Oxct1, Succinyl-CoA:3-ketoacid coenzyme A transferase 1, mitochondrial, Rattus norvegicus [B2GV06]

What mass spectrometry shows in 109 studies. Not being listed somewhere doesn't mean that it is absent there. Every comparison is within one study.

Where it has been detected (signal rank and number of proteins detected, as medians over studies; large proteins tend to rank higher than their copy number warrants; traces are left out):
  left ventricle — #63 of 5400 (1 study)
  right ventricle — #58 of 3200 (2 studies, 56 to 61)
  kidney tubules — #90 of 5900 (1 study)
  left atrium — #89 of 5600 (1 study)
  right atrium — #93 of 5700 (1 study)
  glomerulus — #130 of 6200 (1 study)
  heart — #84 of 2100 (14 studies, middle half 62 to 160)
  heart left ventricle — #100 of 3000 (6 studies, 33 to 180)
  Sertoli cells — #130 of 4400 (1 study)
  heart ventricle — #120 of 2100 (1 study)
  atrial cardiomyocytes — #180 of 4400 (1 study)
  kidney — #150 of 2900 (5 studies, 82 to 190)
  medial prefrontal cortex — #230 of 4500 (1 study)
  lateral septum — #260 of 3800 (1 study)
  visual cortex — #190 of 1900 (1 study)
  frontal cortex — #330 of 5800 (2 studies, 300 to 360)
  submandibular gland — #300 of 4700 (1 study)
  cardiomyocytes — #260 of 3500 (4 studies, 120 to 490)
  cardiomyocyte-neuron co-culture — #230 of 2500 (1 study)
  R28 cells — #340 of 4200 (1 study)
  hippocampus — #360 of 4200 (10 studies, middle half 280 to 380)
  nucleus accumbens — #420 of 5900 (2 studies, 220 to 620)
  brain — #310 of 3000 (8 studies, middle half 290 to 430)
  cortical neurons — #340 of 3300 (2 studies, 250 to 440)
  INS-1 cells — #430 of 5000 (1 study)
  muscle — #240 of 1400 (1 study)
  neocortex — #370 of 3300 (1 study)
  medial amygdala — #440 of 4500 (1 study)
  spinal dorsal horn — #270 of 1700 (1 study)
  cerebellar white matter — #500 of 4900 (1 study)
  cerebral cortex — #460 of 3900 (1 study)
  plantaris muscle — #240 of 1100 (1 study)
  cerebellum molecular layer — #560 of 5100 (1 study)
  INS-1E cells — #680 of 6300 (2 studies, 590 to 770)
  bone marrow mesenchymal stromal cells — #770 of 7300 (1 study)
  ependymal cells — #330 of 1100 (1 study)
  skeletal muscle — #510 of 2600 (2 studies, 250 to 780)
  prostate — #650 of 3900 (1 study)
  thymus — #660 of 3800 (1 study)
  cultured neuronal cells — #870 of 6300 (1 study)
  colon — #480 of 1800 (1 study)
  NR8383 cells — #680 of 3600 (2 studies, 550 to 810)
  C6 cells — #440 of 1300 (1 study)
  spinal cord — #920 of 5500 (4 studies, 250 to 1200)
  cardiac fibroblasts — #650 of 2800 (1 study)
  neurointermediate lobe of pituitary — #1200 of 7400 (2 studies, 740 to 1600)
  cochlea — #610 of 2000 (1 study)
  gastrocnemius muscle — #270 of 400 (1 study)
  lung — #1000 of 5100 (3 studies, 790 to 1400)
  spermatocytes — #930 of 4300 (1 study)
  INS-1 832/13 cells — #840 of 3200 (1 study)
  trigeminal ganglion — #1100 of 4800 (1 study)
  spermatids — #1100 of 4200 (1 study)
  retina — #480 of 690 (1 study)
  ovary — #930 of 2400 (1 study)
  spleen — #1000 of 2600 (1 study)
  NR8383 macrophages — #750 of 1300 (1 study)
  oligodendrocyte precursor cells — #1300 of 3400 (1 study)
  PC12 cells — #1400 of 3700 (2 studies, 470 to 2400)
  RCS cells — #1400 of 3400 (1 study)
  primitive heart tube — #2300 of 7100 (1 study)
  astrocytes — #1700 of 3700 (1 study)
  testis — #1600 of 3000 (4 studies, 1400 to 2800)
  heart primordium — #3800 of 7200 (1 study)

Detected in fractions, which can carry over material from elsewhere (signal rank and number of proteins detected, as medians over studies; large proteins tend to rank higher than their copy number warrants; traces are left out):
  hippocampus, synaptoneurosomes — #68 of 3800 (1 study)
  heart, mitochondria — #41 of 790 (1 study)
  cultured neurons, membranes — #79 of 2300 (1 study)
  cardiomyocytes, membranes and myofilaments — #83 of 1500 (1 study)
  frontal cortex, synaptosomes — #200 of 6700 (1 study)
  right ventricle, mitochondria — #130 of 2500 (1 study)
  outer renal cortex, depleted of abundant proteins — #110 of 1500 (1 study)
  prefrontal cortex, cytosol — #110 of 1200 (2 studies)
  juxtamedullary renal cortex, depleted of abundant proteins — #130 of 1500 (1 study)
  INS-1E cells, membranes — #360 of 9300 (1 study)
  prefrontal cortex, synaptosol — #140 of 850 (1 study)
  prefrontal cortex, synaptosomes — #220 of 1800 (1 study)
  hippocampus, synaptosomes — #250 of 2100 (1 study)
  kidney, mitochondria — #170 of 810 (1 study)
  prefrontal cortex, non-synaptic mitochondria — #190 of 960 (1 study)
  striatum, membranes — #390 of 2400 (1 study)
  NCI-H358 cells in decellularized lung scaffold, extracellular matrix extract (Homo sapiens with Rattus norvegicus) — #790 of 3000 (1 study)
  L6 myoblasts, membranes — #1300 of 6200 (1 study)
  INS-1E cells, nucleus — #1600 of 9300 (1 study)

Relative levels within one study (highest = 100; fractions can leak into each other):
  right ventricle 100, left ventricle 79, left atrium 47, right atrium 43
  heart 100, kidney 43, skeletal muscle 16, brain 14, down to testis 1
  kidney 100, skeletal muscle 13, lung 6, testis 2
  fractions of INS-1E cells: membranes 100, whole 60, nucleus 25, cytoplasm 2

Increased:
  supravalvar aortic stenosis vs sham control, both sedentary, in left ventricle myocardium of adult Wistar rats: 1.9x (n=10)
  Rbm20 knockout vs wild type, in ventricular heart tissue of 3-week-old rats: 2.3x (n=8)

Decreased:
  Fbxw7 siRNA knockdown vs non-targeting control siRNA, in rat primary oligodendrocyte precursor cells differentiated into oligodendrocytes in culture for 72 h after siRNA electroporation: 1.4x (n=5)

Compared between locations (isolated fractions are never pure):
  cardiac fibroblasts vs cardiomyocytes, in Rattus norvegicus: 1.7x lower (n=3)
  cytoplasm vs total lysate, in Rattus norvegicus INS-1E cells: 31x lower (n=3)
  nucleus vs total lysate, in Rattus norvegicus INS-1E cells: 2.5x lower (n=3)
  kidney vs lung, in Rattus norvegicus: 24x higher (n=8, technical repeats)
  tubules vs glomeruli, after ex vivo perifusion, in Rattus norvegicus: 1.7x higher (n=3)
  left atrium vs left ventricle, in heart tissue of rats: 1.7x lower (n=3)
  lung vs kidney, in Rattus norvegicus: 18x lower (n=4)
  skeletal muscle vs liver, both fresh frozen, in Rattus norvegicus: 2.4x lower (n=4)
  right atrium vs right ventricle, in heart tissue of rats: 2.3x lower (n=3)
  skeletal muscle vs heart, in Rattus norvegicus: 5.2x lower (n=8, technical repeats)
  leg muscle vs kidney, in Rattus norvegicus: 7x lower (n=4)
  testis vs liver, both fresh frozen, in Rattus norvegicus: 41x lower (n=4)
  testis vs kidney, in Rattus norvegicus: 43x lower (n=4)